TG 46:1

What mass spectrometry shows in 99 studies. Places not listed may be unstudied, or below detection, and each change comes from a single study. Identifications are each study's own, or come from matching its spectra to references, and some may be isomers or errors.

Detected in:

* blood plasma (Homo sapiens); 16 studies
* blood serum (Homo sapiens); 6 studies
* liver (Mus musculus); 5 studies
* feces (Homo sapiens); 4 studies
* blood plasma (Mus musculus); 4 studies
* subcutaneous adipose tissue (Homo sapiens); 3 studies
* retina (Mus musculus); 3 studies
* sciatic nerve (Mus musculus); 3 studies
* cerebral cortex (Mus musculus); 3 studies
* blood plasma (Rattus norvegicus); 3 studies
* breast cancer cell lines (Homo sapiens); 2 studies
* kidney cancer cell lines (Homo sapiens); 2 studies
* liver cancer cell lines (Homo sapiens); 2 studies
* prostate cancer cell lines (Homo sapiens); 2 studies
* stomach cancer cell lines (Homo sapiens); 2 studies
* thyroid cancer cells (Homo sapiens); 2 studies
* urinary tract cancer cells (Homo sapiens); 2 studies
* visceral adipose tissue (Homo sapiens); 2 studies
* urine (Homo sapiens); 2 studies
* Huh-7 Lok cells (Homo sapiens); 2 studies
* liver (Homo sapiens); 2 studies
* kidney (Mus musculus); 2 studies
* basal ganglia (Mus musculus); 2 studies
* cerebellum (Mus musculus); 2 studies
* hippocampus (Mus musculus); 2 studies
* hypothalamus (Mus musculus); 2 studies
* medulla (Mus musculus); 2 studies
* midbrain (Mus musculus); 2 studies
* olfactory bulb (Mus musculus); 2 studies
* pons (Mus musculus); 2 studies
* thalamus (Mus musculus); 2 studies
* lung airways (Mus musculus); 2 studies
* heart (Mus musculus); 2 studies
* feces (microbial community with Homo sapiens); 2 studies
* eggs (Aedes albopictus); 1 study
* bulb (Allium sativum); 1 study
* blood plasma (Bos taurus); 1 study
* uterine flush (Bos taurus); 1 study
* follicular fluid (Bos taurus); 1 study
* duodenum (Canis lupus familiaris); 1 study
* ileum (Canis lupus familiaris); 1 study
* blood plasma (Canis lupus familiaris); 1 study
* head (Drosophila melanogaster); 1 study
* fruit (Fragaria x ananassa); 1 study
* autonomic ganglia cancer cell lines (Homo sapiens); 1 study
* biliary tract cancer cell lines (Homo sapiens); 1 study
* bone cancer cell lines (Homo sapiens); 1 study
* central nervous system cancer cell lines (Homo sapiens); 1 study
* endometrium cancer cell lines (Homo sapiens); 1 study
* haematopoietic and lymphoid cancer cell lines (Homo sapiens); 1 study
* large intestine cancer cell lines (Homo sapiens); 1 study
* lung cancer cell lines (Homo sapiens); 1 study
* esophagus cancer cell lines (Homo sapiens); 1 study
* ovary cancer cell lines (Homo sapiens); 1 study
* pancreas cancer cell lines (Homo sapiens); 1 study
* pleura cancer cell lines (Homo sapiens); 1 study
* salivary gland cancer cell lines (Homo sapiens); 1 study
* skin cancer cell lines (Homo sapiens); 1 study
* soft tissue cancer cell lines (Homo sapiens); 1 study
* upper aerodigestive tract cancer cell lines (Homo sapiens); 1 study
* MDA-MB-468 cells (Homo sapiens); 1 study
* adipocytes (Homo sapiens); 1 study
* dried blood spots (Homo sapiens); 1 study
* Huh7 cells (Homo sapiens); 1 study
* GSC 8-11 cells (Homo sapiens); 1 study
* pancreatic cyst fluid (Homo sapiens); 1 study
* skeletal muscle (Homo sapiens); 1 study
* muscle (Homo sapiens); 1 study
* cerebrospinal fluid (Homo sapiens); 1 study
* AML cell lines (Homo sapiens); 1 study
* B-cell ALL cell lines (Homo sapiens); 1 study
* B-cell lymphoma cell lines (Homo sapiens); 1 study
* CML cell lines (Homo sapiens); 1 study
* Ewing sarcoma cell lines (Homo sapiens); 1 study
* T-cell ALL cell lines (Homo sapiens); 1 study
* T-cell lymphoma cell lines (Homo sapiens); 1 study
* bile duct cancer cell lines (Homo sapiens); 1 study
* chondrosarcoma cell lines (Homo sapiens); 1 study
* colorectal cancer cell lines (Homo sapiens); 1 study
* endometrial cancer cell lines (Homo sapiens); 1 study
* esophageal cancer cell lines (Homo sapiens); 1 study
* giant cell tumor cells (Homo sapiens); 1 study
* glioma cells (Homo sapiens); 1 study
* other leukemia cell lines (Homo sapiens); 1 study
* NSCLC cell lines (Homo sapiens); 1 study
* small cell lung cancer cells (Homo sapiens); 1 study
* Burkitt lymphoma cell lines (Homo sapiens); 1 study
* diffuse large B-cell lymphoma cell lines (Homo sapiens); 1 study
* Hodgkin lymphoma cell lines (Homo sapiens); 1 study
* medulloblastoma cell lines (Homo sapiens); 1 study
* melanoma cell lines (Homo sapiens); 1 study
* mesothelioma cell lines (Homo sapiens); 1 study
* multiple myeloma cells (Homo sapiens); 1 study
* neuroblastoma cell lines (Homo sapiens); 1 study
* osteosarcoma cell lines (Homo sapiens); 1 study
* ovarian cancer cell lines (Homo sapiens); 1 study
* pancreatic cancer cell lines (Homo sapiens); 1 study
* soft tissue sarcoma cells (Homo sapiens); 1 study
* upper aerodigestive cancer cells (Homo sapiens); 1 study
* K562 cells (Homo sapiens); 1 study
* tongue (Homo sapiens); 1 study
* jejunum lumen (Homo sapiens); 1 study
* prostate (Homo sapiens); 1 study
* 22Rv1 cells (Homo sapiens); 1 study
* hepatocytes (Homo sapiens); 1 study
* HCT116 cells (Homo sapiens); 1 study
* intestinal lumen (Homo sapiens); 1 study
* stool (Homo sapiens); 1 study
* HEK293T cells (Homo sapiens); 1 study
* thyroid (Homo sapiens); 1 study
* aortic valve (Homo sapiens); 1 study
* frontal cortex (Homo sapiens); 1 study
* Hep3B cells (Homo sapiens); 1 study
* leaf (Lactuca sativa); 1 study
* juvenile whole animal (Metacarcinus magister); 1 study
* distal small intestine (Mus musculus); 1 study
* dorsal root ganglion (Mus musculus); 1 study
* macrophages (Mus musculus); 1 study
* skeletal muscle (Mus musculus); 1 study
* cecum (Mus musculus); 1 study
* cecum (Mus musculus with Bacteroides thetaiotaomicron); 1 study
* blood serum (Mus musculus); 1 study
* inguinal adipose tissue (Mus musculus); 1 study
* perigonadal adipose tissue (Mus musculus); 1 study
* MC38 tumor (Mus musculus); 1 study
* visceral adipose tissue (Mus musculus); 1 study
* feces (Mus musculus); 1 study
* CD4+ T cells (Mus musculus); 1 study
* portal vein plasma (Mus musculus); 1 study
* cecal contents (Mus musculus); 1 study
* leaf (Ocimum basilicum); 1 study
* supraspinatus muscle (Rattus norvegicus); 1 study
* distal colon (Rattus norvegicus); 1 study
* colon (Rattus norvegicus); 1 study
* intestinal neoplasm (Rattus norvegicus); 1 study
* liver (Rattus norvegicus); 1 study
* blood serum (Rattus norvegicus); 1 study
* kidney (Rattus norvegicus); 1 study
* lung (Rattus norvegicus); 1 study
* fruit (Solanum lycopersicum); 1 study

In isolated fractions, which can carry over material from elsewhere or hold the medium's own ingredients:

* culture medium (Homo sapiens); 1 study
* blood plasma, HDL (Homo sapiens); 1 study
* frontal cortex, extracellular vesicles (Homo sapiens); 1 study
* endothelial cells, extracellular vesicles (Mus musculus); 1 study
* cultured cells, culture medium (Veillonella parvula); 1 study

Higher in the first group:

* bicuspid aortic valve tissue from male patients with fibro-calcific aortic valve disease; calcific vs mildly diseased section: 3.2x (n=4)
* blood plasma of healthy adults in a meal-challenge crossover study; 2 h after GLA-rich meal vs fasting baseline: 5.7x (n=22)
* blood plasma of healthy adults in a meal-challenge crossover study; 2 h after control fat meal vs fasting baseline: 8.4x (n=20)
* blood plasma of healthy adult volunteers; 2 h vs 0 h after a control-fat meal: 8.1x (n=20)
* blood plasma of healthy adult volunteers; 4 h vs 0 h after a control-fat meal: 5.9x (n=20)
* blood plasma of healthy adult volunteers; 2 h vs 0 h after a gamma-linolenic acid (borage oil) meal: 5.8x (n=22)
* blood plasma of healthy adult volunteers; 4 h vs 0 h after a gamma-linolenic acid (borage oil) meal: 4.1x (n=22)
* blood plasma of healthy adults; 2 h after control fat meal vs before the meal: 6.7x (n=20)
* blood plasma of healthy adults; 4 h after control fat meal vs before the meal: 5.3x (n=20)
* blood plasma of healthy adults; 2 h after GLA-rich borage oil meal vs before the meal: 4.8x (n=22)
* blood plasma of healthy adults; 4 h after GLA-rich borage oil meal vs before the meal: 3.6x (n=22)
* blood plasma of healthy adults; 2 h vs 0 h after control fat meal: 9.1x (n=20)
* blood plasma of healthy adults; 4 h vs 0 h after control fat meal: 6.9x (n=20)
* blood plasma of healthy adults; 2 h vs 0 h after gamma-linolenic acid fat meal: 6.3x (n=22)
* blood plasma of healthy adults; 4 h vs 0 h after gamma-linolenic acid fat meal: 4.4x (n=22)
* blood plasma of healthy adults; 2 h vs 0 h after a control fat meal: 11x (n=20)
* blood plasma of healthy adults; 4 h vs 0 h after a control fat meal: 8.2x (n=20)
* blood plasma of healthy adults; 2 h vs 0 h after a gamma-linolenic acid-rich fat meal: 7.4x (n=22)
* blood plasma of healthy adults; 4 h vs 0 h after a gamma-linolenic acid-rich fat meal: 5.1x (n=22)
* blood plasma of healthy adult volunteers; 4 h after GLA fat meal vs baseline: 3.5x (n=22)
* blood plasma of healthy adult volunteers; 2 h after control fat meal vs baseline: 6.4x (n=20)
* blood plasma of healthy adult volunteers; 4 h after control fat meal vs baseline: 5.3x (n=20)
* blood plasma of healthy adult humans; 2 h vs 0 h after control fat meal: 11x (n=20)
* blood plasma of healthy adult humans; 4 h vs 0 h after control fat meal: 8.2x (n=20)
* blood plasma of healthy adult humans; 2 h vs 0 h after gamma-linolenic acid fat meal: 6.5x (n=22)
* blood plasma of healthy adult humans; 4 h vs 0 h after gamma-linolenic acid fat meal: 4.8x (n=22)
* blood plasma of healthy adults; 2 h after control fat meal vs before the meal: 9.8x (n=20)
* blood plasma of healthy adults; 4 h after control fat meal vs before the meal: 7.5x (n=20)
* blood plasma of healthy adults; 2 h after GLA-rich borage oil meal vs before the meal: 7x (n=22)
* blood plasma of healthy adults; 4 h after GLA-rich borage oil meal vs before the meal: 5x (n=22)
* blood plasma of healthy adults; 4 h after control fat meal vs before the meal: 6.3x (n=20)
* blood plasma of healthy adults; 4 h after gamma-linolenic acid (borage oil) meal vs before the meal: 4.4x (n=22)
* blood plasma of healthy adult volunteers; enteral nutrition diet vs omnivore diet, day 5: 5.4x (n=9)
* plasma of female mice with experimental autoimmune encephalomyelitis; lauric acid-rich diet vs normal chow, both with vehicle: 84x (n=9)
* blood plasma of rats fed a high-fat diet; after meal vs before meal, high-fat diet: 3.3x (n=10)
* serum from older men; diabetes vs non-diabetic controls: 4.6x (n=5)
* dried blood spots from older men; diabetes vs non-diabetic controls: 4.9x (n=5)
* stool of healthy adult volunteers; exclusive enteral nutrition diet vs omnivore diet: 5.5x (n=10)
* human HCT 116 colon carcinoma cells; outer layer of 3D spheroid vs 2D monolayer: 3.9x (n=4)
* cultured primary human hepatocytes; fatty acid-enriched medium vs untreated: 2.8x (n=4)
* microdissected lung airways of adult male BALB/c mice; ozone vs filtered air, saline-sensitized: 1.9x (n=8)
* subcutaneous white adipose tissue pools from humans; obese vs lean, subcutaneous depot: 1.5x (n=3)
* left supraspinatus muscle of rats; 10 days after rotator cuff tear vs before tear: 2.8x (n=5)
* left supraspinatus muscle of rats; 30 days after rotator cuff tear vs before tear: 2.3x (n=5)
* left supraspinatus muscle of rats; 60 days after rotator cuff tear vs before tear: 5.3x (n=5)
* visceral white adipose tissue pools from humans; obese vs lean, visceral depot: 1.6x (n=3)

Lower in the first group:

* blood plasma of rats; resistant starch diet vs control starch diet: 2.3x (n=7)
* plasma of obese postmenopausal breast cancer survivors on the Ornish diet weight-loss program; 1 month vs baseline on the Ornish diet: 3.3x (n=10)
* plasma of obese postmenopausal breast cancer survivors on the Ornish diet weight-loss program; 6 months vs baseline on the Ornish diet: 3.8x (n=10)
* plasma of obese postmenopausal breast cancer survivors on the South Beach diet weight-loss program; 1 month vs baseline on the South Beach diet: 3.1x (n=10)
* blood plasma of male C57BL/6 mice; high-fat diet vs control diet, at 16 weeks: 4.3x (n=10)
* blood plasma of rats fed a high-fat diet vs blood plasma of rats fed a low-fat control diet; high-fat diet vs low-fat control diet, before meal: 2.4x (n=10)
* serum of adult male and female Sprague-Dawley rats; repeated closed-head impacts vs sham, 4 h after: 2.3x (n=11)
* serum of adult mice; fasted vs fed in TgL mice after tamoxifen: 5.3x (n=4)
* colon of rats; fish oil vs control: 2.7x (n=3)
* colon of rats; fish oil vs no fish oil, both with AOM: 2.5x (n=3)
* distal colon of rats; fish oil vs no fish oil, without tumor: 2.2x (n=3)
* dorsal root ganglia of male C57BL/6 mice; high-fat diet vs control diet, at 24 weeks: 1.7x (n=10)
* human Hep3B cells expressing wild-type PNPLA3; oleic acid (24 h) vs basal medium, in wild-type PNPLA3 cells: 1.5x (n=12)

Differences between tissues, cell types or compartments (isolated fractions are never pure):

* Homo sapiens; liver vs pancreas cancer cell lines: 2.2x higher (n=25)